Title: ACTC1 (actin, alpha, cardiac muscle 1), Equus caballus

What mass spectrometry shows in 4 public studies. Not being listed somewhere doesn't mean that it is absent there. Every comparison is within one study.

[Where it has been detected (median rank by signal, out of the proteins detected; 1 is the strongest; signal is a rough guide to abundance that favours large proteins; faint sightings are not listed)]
  left ventricle; #15 of 4500 (1 study)
  right ventricle; #34 of 4600 (1 study)
  left atrium; #35 of 4500 (1 study)
  right atrium; #56 of 4800 (1 study)
  yolk sac fluid; #460 of 660 (1 study)
  articular cartilage; #1700 of 3000 (1 study)

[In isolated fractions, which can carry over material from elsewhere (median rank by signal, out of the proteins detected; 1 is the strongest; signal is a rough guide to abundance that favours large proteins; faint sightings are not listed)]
  blood plasma, depleted of abundant proteins; #220 of 930 (1 study)